## PGK2 (Phosphoglycerate kinase 2), Equus caballus [Q8MIF7]

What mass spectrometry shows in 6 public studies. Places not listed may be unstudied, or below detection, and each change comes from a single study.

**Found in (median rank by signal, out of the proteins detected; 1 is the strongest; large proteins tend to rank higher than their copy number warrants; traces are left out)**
- seminal plasma; #110 of 550 (1 study)
- sperm; #120 of 190 (2 studies)
- articular cartilage; #890 of 3000 (1 study)
- common digital extensor tendon; #1600 of 3800 (1 study)
- superficial digital flexor tendon; #1800 of 4600 (1 study)
- left ventricle; #1400 of 2700 (1 study)
- deep digital flexor tendon; #1800 of 3900 (1 study)
- left atrium; #1600 of 3100 (1 study)
- right atrium; #1700 of 3000 (1 study)